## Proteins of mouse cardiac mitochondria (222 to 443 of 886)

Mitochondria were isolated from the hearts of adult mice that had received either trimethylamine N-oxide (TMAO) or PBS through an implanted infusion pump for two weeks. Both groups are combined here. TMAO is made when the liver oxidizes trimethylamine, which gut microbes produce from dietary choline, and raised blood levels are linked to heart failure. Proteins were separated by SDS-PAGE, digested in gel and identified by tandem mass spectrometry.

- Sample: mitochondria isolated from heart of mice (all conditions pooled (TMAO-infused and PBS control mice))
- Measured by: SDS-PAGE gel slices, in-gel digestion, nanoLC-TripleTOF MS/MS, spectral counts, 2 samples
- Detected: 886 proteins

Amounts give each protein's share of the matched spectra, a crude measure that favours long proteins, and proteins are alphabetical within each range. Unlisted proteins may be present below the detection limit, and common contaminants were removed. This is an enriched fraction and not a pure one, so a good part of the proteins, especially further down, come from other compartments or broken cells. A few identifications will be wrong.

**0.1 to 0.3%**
Actb: known location: cytoplasm and cytoskeleton; Ak4: known location: mitochondrion; Cbr2: known location: mitochondrion; Rab14: known location: recycling endosome and early endosome membrane.

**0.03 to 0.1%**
Abcd3: known location: peroxisome; Abhd11: known location: mitochondrion; Acad11: known location: peroxisome and mitochondrion; Acad9: known location: mitochondrion; Acadsb: known location: mitochondrion; Adhfe1: known location: mitochondrion; Afg1l: known location: mitochondrion; Afg3l2: known location: mitochondrion; Agk: known location: mitochondrion; Agps: known location: peroxisome; Ahnak; Ak1: known location: cytoplasm; Akr1b10; Akr7a2: known location: mitochondrion and Golgi; Aldh5a1: known location: mitochondrion; Amacr: known location: peroxisome and mitochondrion; Apoa1: known location: secreted; Arl8b: known location: late endosome membrane and lysosome; Atad1: known location: mitochondrion and peroxisome; Atad3a: known location: mitochondrion.
Atp1b1: known location: cell membrane and apical cell membrane; Auh: known location: mitochondrion; Bckdha: known location: mitochondrion; Bcl2l13: known location: mitochondrion; Bdh1: known location: mitochondrion; Bphl: known location: mitochondrion; Bsg: known location: cell membrane and photoreceptor inner segment; C1qbp: known location: mitochondrion and nucleus; Cacna2d1: known location: membrane and cell membrane; Canx: known location: endoplasmic reticulum and mitochondrion; Cavin1: known location: membrane and caveola; Cbr4: known location: mitochondrion; Ccdc90b: known location: mitochondrion; Cdc42: known location: cell membrane and midbody; Cdh13: known location: cell membrane and cytoplasm; Clpp: known location: mitochondrion; Clybl: known location: mitochondrion; Cmc2: known location: mitochondrion; Coa3: known location: mitochondrion; Coa6: known location: mitochondrion.
Coq3: known location: mitochondrion; Coq5: known location: mitochondrion; Coq6: known location: mitochondrion and Golgi; Coq7: known location: mitochondrion; Cox20: known location: mitochondrion; Cox6a1: known location: mitochondrion; Cox7a2: known location: mitochondrion; Cox7a2l: known location: mitochondrion; Cox7c: known location: mitochondrion; Csrp3: known location: nucleus and cytoplasm; Ctsa: known location: lysosome; Cyb5b: known location: mitochondrion; Cyb5r3: known location: endoplasmic reticulum and mitochondrion; Dglucy: known location: mitochondrion; Dnaja3: known location: mitochondrion and cytoplasm; Eef1a2: known location: endoplasmic reticulum; Ehd1: known location: recycling endosome membrane and early endosome membrane; Ehd4: known location: early endosome membrane and recycling endosome membrane; Endog: known location: mitochondrion; Etfrf1: known location: mitochondrion.
Fahd1: known location: mitochondrion and cytoplasm; Fahd2a: known location: mitochondrion; Fam210a: known location: membrane and mitochondrion; Fis1: known location: mitochondrion and peroxisome; Fundc2: known location: mitochondrion and nucleus; Gfm1: known location: mitochondrion; Gja1: known location: cell membrane and cell junction; Glg1: known location: cell membrane and Golgi; Glrx5: known location: mitochondrion; Gnai2: known location: cytoplasm and cytoskeleton; Gnb2: known location: cytoplasm and perinuclear region; Gng12: known location: cell membrane; Gnpat: known location: peroxisome; Got1: known location: cytoplasm; Gpi: known location: cytoplasm and secreted; Gpx4: known location: mitochondrion and cytoplasm; Grpel1: known location: mitochondrion; Gstm1: known location: cytoplasm; Gstz1: known location: cytoplasm; Hba.
Hint2: known location: mitochondrion; Hk2: known location: mitochondrion and cytoplasm; Hmgcl: known location: mitochondrion and peroxisome; Hrc; Hsd17b8: known location: mitochondrion; Hsp90ab1: known location: cytoplasm and melanosome; Hsp90b1: known location: endoplasmic reticulum and sarcoplasmic reticulum lumen; Hspb1: known location: cytoplasm and nucleus; Iars2: known location: mitochondrion; Isoc2a: known location: cytoplasm and nucleus; Itgb1: known location: cell membrane and cell projection; Jup: known location: cell junction and adherens junction; Kgd4: known location: mitochondrion; Kyat3; Lap3: known location: cytoplasm; Ldha: known location: cytoplasm; Ldhb: known location: cytoplasm and mitochondrion; Lypla1: known location: cytoplasm and cell membrane; Maob: known location: mitochondrion; Mcee: known location: mitochondrion.
Mcur1: known location: mitochondrion; Me3: known location: mitochondrion; Mfn1: known location: mitochondrion; Mgll: known location: cytoplasm and cytosol; Mgst3: known location: mitochondrion; Micos10: known location: mitochondrion; Micos13: known location: mitochondrion; Mmaa: known location: mitochondrion and cytoplasm; Mmut: known location: mitochondrion and cytoplasm; Mrpl11: known location: mitochondrion; Mrpl13: known location: mitochondrion; Mrpl22: known location: mitochondrion; Mrpl41: known location: mitochondrion; Mrpl46: known location: mitochondrion; Mrrf: known location: mitochondrion; Msn: known location: cell membrane and cytoplasm; Msra: known location: mitochondrion and cytoplasm; Msrb2: known location: mitochondrion; Mtarc2: known location: mitochondrion and peroxisome; Mtch2: known location: mitochondrion.
Mtfp1: known location: mitochondrion; Mtx1: known location: mitochondrion; Mybpc3; Naxe: known location: mitochondrion and secreted; Ndrg2: known location: cytoplasm and perinuclear region; Ndufa11: known location: mitochondrion; Ndufa3: known location: mitochondrion; Ndufaf2: known location: mitochondrion; Ndufaf3: known location: nucleus and mitochondrion; Ndufaf4: known location: mitochondrion and membrane; Ndufb1: known location: mitochondrion; Ndufb2: known location: mitochondrion; Ndufv3: known location: mitochondrion; Nfu1: known location: mitochondrion and cytoplasm; Nme2: known location: cytoplasm and cell projection; Nmnat3: known location: mitochondrion; Nudt7: known location: peroxisome; Nudt8: known location: mitochondrion; Ociad1: known location: endosome; P4hb: known location: endoplasmic reticulum and melanosome.
Pam16: known location: mitochondrion; Park7: known location: cell membrane and cytoplasm; Pdhx: known location: mitochondrion; Pdia3: known location: endoplasmic reticulum and melanosome; Pdk1: known location: mitochondrion; Pex11b: known location: peroxisome; Pfkm: known location: cytoplasm and cell projection; Pgam2; Pgk1: known location: cytoplasm and cytosol; Pgm1: known location: cytoplasm; Phyh: known location: peroxisome; Pitrm1: known location: mitochondrion; Pkm: known location: cytoplasm and nucleus; Plpbp; Pmpca: known location: mitochondrion; Pmpcb: known location: mitochondrion; Ppa2: known location: mitochondrion; Ppib: known location: endoplasmic reticulum and melanosome; Prdx2: known location: cytoplasm; Prdx6: known location: cytoplasm and lysosome.
Prxl2b: known location: cytoplasm and cytosol; Ptges2: known location: Golgi and nucleus; Ptgr3: known location: peroxisome; Pxmp2: known location: peroxisome; Pygb; UPF0598 protein C8orf82 homolog (Q8VE95); Rab11b: known location: recycling endosome membrane and cytoplasmic vesicle; Rab18: known location: endoplasmic reticulum and Golgi; Rab1a: known location: Golgi and endoplasmic reticulum; Rab21: known location: endoplasmic reticulum and Golgi; Rab2a: known location: endoplasmic reticulum and melanosome; Rab5c: known location: cell membrane and early endosome membrane; Rab6a: known location: Golgi and cytoplasmic vesicle; Rab7a: known location: cytoplasmic vesicle and phagosome membrane; Rac1: known location: cell membrane and melanosome; Rala: known location: cell membrane and cleavage furrow; Rap1a: known location: cell membrane and cell junction; Rhoa: known location: cell membrane and cytoplasm; Rmdn1: known location: cytoplasm and cytoskeleton; Rpl11: known location: nucleus and nucleolus.
Rpl12: known location: cytoplasm; Rpl22: known location: cytoplasm; Rplp0: known location: nucleus and cytoplasm; Rps27a: known location: cytoplasm and nucleus; Rras2: known location: cell membrane and Golgi; Rtn4ip1: known location: mitochondrion; Sdhc: known location: mitochondrion; Sdhd: known location: mitochondrion; Sdr39u1; Serpinh1: known location: endoplasmic reticulum; Shmt2: known location: mitochondrion and cytoplasm; Sirt5: known location: mitochondrion and cytoplasm; Slmap: known location: cell membrane and sarcolemma; Smim20: known location: mitochondrion and secreted; Sod1: known location: cytoplasm and nucleus; Spr: known location: cytoplasm; Sptan1: known location: cytoplasm and cytoskeleton; Ssbp1: known location: mitochondrion; Stom: known location: cell membrane and cytoplasm; Tfam: known location: mitochondrion and nucleus.
Timm13: known location: mitochondrion; Timm21: known location: mitochondrion; Timm44: known location: mitochondrion; Timm50: known location: mitochondrion; Timm9: known location: mitochondrion; Tnnc1; Tnnt2; Tomm20: known location: mitochondrion; Tomm5: known location: mitochondrion; Tomm70: known location: mitochondrion; Tpd52l2; Tpm1: known location: cytoplasm and cytoskeleton; Tsfm: known location: mitochondrion; Tuba1b: known location: cytoplasm and cytoskeleton; Vcp: known location: cytoplasm and cytosol; Vim: known location: cytoplasm and cytoskeleton; Ywhag: known location: cytoplasm and cytosol; Ywhaz: known location: cytoplasm and melanosome.